CELE_T09F3.2 – Carrier protein (C2) in Caenorhabditis elegans

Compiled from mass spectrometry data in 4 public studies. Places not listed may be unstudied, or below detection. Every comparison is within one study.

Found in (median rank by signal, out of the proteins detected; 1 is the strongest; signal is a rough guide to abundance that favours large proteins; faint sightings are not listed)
* whole animal	rank 3400 of 5200 (2 studies, 3000 to 3900)

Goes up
* day 5 vs day 1 of adulthood, wild type [whole adult C. elegans worms]: 2.1-fold (n=4)
* daf-2(e1370) vs wild type, both at day 15 of adulthood [whole adult C. elegans worms]: 1.8-fold (n=4)
* adult day 12 vs adult day 2, both control RNAi [whole adult Caenorhabditis elegans worms fed E. coli HT115]: 1.6-fold (n=5)